# Pseudomonas putida KT2440 proteome with 2 g/L isoprenol versus glucose (1 to 118 of 237)

Wild-type Pseudomonas putida KT2440 cells carrying plasmid pTE518 were grown with 2 g/L isoprenol, the highest dose tested, and compared with glucose-grown cells without isoprenol. The bacterium oxidises isoprenol to the corresponding acid and breaks it down further through acyl-CoA intermediates.

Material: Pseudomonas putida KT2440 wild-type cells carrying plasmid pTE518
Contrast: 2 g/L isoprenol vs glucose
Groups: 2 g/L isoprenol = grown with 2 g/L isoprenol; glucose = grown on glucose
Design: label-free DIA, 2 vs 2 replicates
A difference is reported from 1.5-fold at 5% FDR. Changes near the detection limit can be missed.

Of 1798 proteins compared, 159 were higher and 78 lower in “2 g/L isoprenol” than in “glucose”.

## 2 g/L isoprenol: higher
PP_0129, GGDEF domain protein — 31x, 2/2 agree, q=0.003
PP_3122, CoA-transferase, subunit A, putative — 31x, 2/2 agree, q=0.005
PP_2216, Acyl-CoA dehydrogenase family protein — 30x, 2/2 agree, q=0.005
PP_4065, 3-methylcrotonyl-CoA carboxylase, beta subunit, putative — 13x, 2/2 agree, q=0.001
agmR, DNA-binding response regulator AgmR — 9.4x, 2/2 agree, q=0.03
PP_4067, Acetyl-CoA carboxylase, biotin carboxylase, putative — 9.2x, 2/2 agree, q=0.0005
PP_3593, Amino acid ABC transporter, periplasmic amino acid-binding protein — 9.1x, 2/2 agree, q=0.02
ivd, Isovaleryl-CoA dehydrogenase — 8.7x, 2/2 agree, q=0.0005
PP_0310, Oxidoreductase, FMN-binding — 8.5x, 2/2 agree, q=0.02
PP_2320, L,D-TPase catalytic domain-containing protein — 7.4x, 2/2 agree, q=0.04
PP_1209, Cold-shock domain family protein — 7.3x, 2/2 agree, q=0.02
PP_4066, Enoyl-CoA hydratase, putative — 6.5x, 2/2 agree, q=0.003
PP_3783, Syringomycin biosynthesis enzyme 2 — 6.3x, 2/2 agree, q=0.02
PP_4636, Beta-ketothiolase — 6.1x, 2/2 agree, q=0.005
PP_3705, Uncharacterized protein — 6x, 2/2 agree, q=0.01
PP_2686, Transglutaminase-like superfamily domain protein — 6x, 2/2 agree, q=0.01
PP_1617, Esterase, putative — 5.9x, 2/2 agree, q=0.006
ibpA, Heat-shock protein IbpA — 5.6x, 2/2 agree, q=0.005
fadDx, Acyl-CoA ligase — 5.5x, 2/2 agree, q=0.005
PP_3123, CoA-transferase, subunit B, putative — 5.4x, 2/2 agree, q=0.005
PP_1741, Glycine betaine-binding protein, putative — 5.4x, 2/2 agree, q=0.007
PP_0294, Glycine betaine/L-proline ABC transporter, ATP-binding subunit — 5.2x, 2/2 agree, q=0.006
coq7, 3-demethoxyubiquinol 3-hydroxylase — 5.1x, 2/2 agree, q=0.009
PP_2359, Type 1 pili subunit CsuA/B protein, putative — 5.1x, 2/2 agree, q=0.008
fdhA, Formaldehyde dehydrogenase, glutathione-independent — 4.9x, 2/2 agree, q=0.004
PP_0383, Tryptophan 2-monooxygenase, putative — 4.8x, 2/2 agree, q=0.01
PP_2736, Amine oxidase domain-containing protein — 4.7x, 2/2 agree, q=0.04
hutG, Formiminoglutamase — 4.5x, 2/2 agree, q=0.04
fadB2x, 3-hydroxyacyl-CoA dehydrogenase FadB2x — 4.5x, 2/2 agree, q=0.008
rpoS, RNA polymerase sigma factor RpoS — 4.4x, 2/2 agree, q=0.02
fadAx, 3-ketoacyl-CoA thiolase — 4.1x, 2/2 agree, q=0.003
PP_3126, Polysaccharide export protein, putative — 4.1x, 2/2 agree, q=0.02
PP_4707, OsmY-related protein — 4x, 2/2 agree, q=0.003
sixA, Phosphohistidine phosphatase SixA — 4x, 2/2 agree, q=0.01
PP_4856, Bacterioferritin, putative — 3.9x, 2/2 agree, q=0.02
PP_3814, Polyamine ABC transporter, periplasmic polyamine-binding protein — 3.8x, 2/2 agree, q=0.04
PP_1526, Beta-(1-3)-glucosyl transferase, putative — 3.8x, 2/2 agree, q=0.03
infA, Translation initiation factor IF-1 — 3.8x, 2/2 agree, q=0.009
PP_1502, OmpA family protein — 3.7x, 2/2 agree, q=0.003
PP_4362, HPt domain-containing protein — 3.6x, 2/2 agree, q=0.02
PP_4032, Outer membrane lipoprotein Blc, putative — 3.5x, 2/2 agree, q=0.04
PP_0712, ADP/GDP-polyphosphate phosphotransferase — 3.5x, 2/2 agree, q=0.005
PP_3924, SCP2 domain-containing protein — 3.3x, 2/2 agree, q=0.05
ttgB, Probable efflux pump membrane transporter TtgB — 3.3x, 2/2 agree, q=0.005

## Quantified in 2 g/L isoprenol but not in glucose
PP_3459, Quinohemoprotein amine dehydrogenase, beta subunit — 2/2 replicates
pedE, Quinoprotein alcohol dehydrogenase PedE — 2/2 replicates
PP_3458, Long-chain-fatty-acid-CoA ligase, putative — 2/2 replicates
PP_2677, Quinoprotein dehydrogenase-associated SoxYZ-like carrier — 2/2 replicates
PP_0683, Cation transporter — 2/2 replicates
PP_0413, Polyamine ABC transporter, permease protein — 2/2 replicates
PP_2672, DNA-binding response regulator, LuxR family — 2/2 replicates
pedH, Quinoprotein alcohol dehydrogenase PedH — 2/2 replicates
PP_3461, Quinohemoprotein amine dehydrogenase modification protein — 2/2 replicates
PP_3627, Uncharacterized protein — 2/2 replicates
PP_2666, Rhodanese domain-containing protein — 2/2 replicates
mioC, MioC protein — 2/2 replicates
PP_4602, Transcriptional regulator, AraC family — 2/2 replicates
PP_0106, Cytochrome c oxidase, subunit III — 2/2 replicates
PP_0015, GTP-binding protein, putative — 2/2 replicates
soxB, Sarcosine oxidase, beta subunit — 2/2 replicates
PP_0868, Glycine betaine/carnitine/choline ABC transporter, ATP-binding protein, putative — 2/2 replicates
PP_4528, Transcriptional regulator — 2/2 replicates
PP_2669, Outer membrane protein, putative — 2/2 replicates
osmC, Osmotically inducible protein OsmC — 2/2 replicates
PP_4168, Lipase — 2/2 replicates
PP_2317, ABC transporter, ATP-binding protein, putative — 2/2 replicates
PP_2668, ABC efflux transporter, ATP-binding protein — 2/2 replicates
ttgR, Probable HTH-type transcriptional regulator TtgR — 2/2 replicates
PP_4482, Transcriptional regulator, AraC family — 2/2 replicates
PP_0309, 4-vinyl reductase 4VR domain-containing protein — 2/2 replicates
PP_2676, Periplasmic binding protein, putative — 2/2 replicates
PP_3539, Transcriptional regulator, putative — 2/2 replicates
PP_0119, Transcriptional regulator, Fur family — 2/2 replicates
PP_2678, Hydrolase, putative — 2/2 replicates
bdhA, 3-hydroxybutyrate dehydrogenase — 2/2 replicates

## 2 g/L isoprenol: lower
PP_4091, ISPpu15, transposase Orf2 — 55x, 2/2 agree, q=0.003
fumC-1, Fumarate hydratase class II — 21x, 2/2 agree, q=0.0005
PP_3108, Rhs-related protein — 15x, 2/2 agree, q=0.01
recG, ATP-dependent DNA helicase RecG — 9.8x, 2/2 agree, q=0.03
PP_0333, Retropepsin-like aspartic endopeptidase domain-containing protein — 8.5x, 2/2 agree, q=0.02
glxR, 2-hydroxy-3-oxopropionate reductase — 8.4x, 2/2 agree, q=0.03
PP_4421, Aminotransferase, class III — 8.4x, 2/2 agree, q=0.009
dbpA, ATP-dependent RNA helicase DbpA — 7.2x, 2/2 agree, q=0.03
cioA, Ubiquinol oxidase subunit I, cyanide insensitive — 6.8x, 2/2 agree, q=0.004
PP_4780, Acyl-CoA dehydrogenase, putative — 6.5x, 2/2 agree, q=0.02
trxC, Thioredoxin 2 — 6.4x, 2/2 agree, q=0.007
catA, Catechol 1,2-dioxygenase — 6.3x, 2/2 agree, q=0.005
PP_0803, Protein secretion ABC efflux system, membrane fusion protein — 5.8x, 2/2 agree, q=0.01
hisF, Imidazole glycerol phosphate synthase subunit HisF — 5x, 2/2 agree, q=0.006
PP_3234, Heat shock protein, HSP20 family — 5x, 2/2 agree, q=0.006
hutI, Imidazolonepropionase — 4.7x, 2/2 agree, q=0.05
PP_3186, Transcriptional activator, putative — 4.7x, 2/2 agree, q=0.02
PP_5305, Epimerase/dehydratase-related protein — 4.5x, 2/2 agree, q=0.01
fpvA, Outer membrane ferripyoverdine receptor — 4.1x, 2/2 agree, q=0.003
PP_4689, Heme/hemin ABC transporter, periplasmic heme/hemin-binding protein — 3.6x, 2/2 agree, q=0.01
katA, Catalase — 3.6x, 2/2 agree, q=0.03
fruK, Phosphofructokinase — 3.6x, 2/2 agree, q=0.04
gdhA, Glutamate dehydrogenase — 3.2x, 2/2 agree, q=0.004
PP_4310, Hydantoin racemase, putative — 3.1x, 2/2 agree, q=0.009
PP_2936, ABC transporter, ATP-binding protein — 3.1x, 2/2 agree, q=0.02
PP_0852, Transcriptional regulator, Cro/CI family — 3.1x, 2/2 agree, q=0.02
pcaD, 3-oxoadipate enol-lactone hydrolase — 3x, 2/2 agree, q=0.01
PP_3720, NAD(P)H quinone oxidoreductase, putative — 3x, 2/2 agree, q=0.03
PP_0858, Aminotransferase, class I — 2.9x, 2/2 agree, q=0.008
PP_5252, Amidohydrolase 3 domain-containing protein — 2.8x, 2/2 agree, q=0.02
PP_3638, Acyl-CoA dehydrogenase, putative — 2.7x, 2/2 agree, q=0.03
rimO, Ribosomal protein uS12 methylthiotransferase RimO — 2.6x, 2/2 agree, q=0.02
pntB, NAD(P) transhydrogenase subunit beta — 2.6x, 2/2 agree, q=0.04
pta, Phosphate acetyltransferase — 2.6x, 2/2 agree, q=0.04
catB, Muconate cycloisomerase — 2.5x, 2/2 agree, q=0.03
PP_4692, Aminotransferase, class I — 2.4x, 2/2 agree, q=0.03
PP_1510, Carboxyvinyl-carboxyphosphonate phosphorylmutase, putative — 2.4x, 2/2 agree, q=0.04
surE, 5'-nucleotidase SurE — 2.3x, 2/2 agree, q=0.05
PP_3804, Metal ABC transporter substrate-binding protein — 2.3x, 2/2 agree, q=0.02
cyoA, Cytochrome o ubiquinol oxidase, subunit II — 2.3x, 2/2 agree, q=0.02
PP_2355, Response regulator — 2.2x, 2/2 agree, q=0.02
cyoB, Cytochrome o ubiquinol oxidase, subunit I — 2.2x, 2/2 agree, q=0.03
PP_1014, Aldose-ketose isomerase — 2.1x, 2/2 agree, q=0.01

PedE, PedH and other proteins of the ped alcohol-oxidation cluster were detected only in isoprenol-exposed cells. Acyl-CoA degradation enzymes, including PP_2216, the CoA-transferase PP_3122/PP_3123 and isovaleryl-CoA dehydrogenase, are among the largest rises. Glycine betaine uptake proteins also increase, while fumarate hydratase FumC-1, catalase and the cyanide-insensitive oxidase subunit CioA decrease.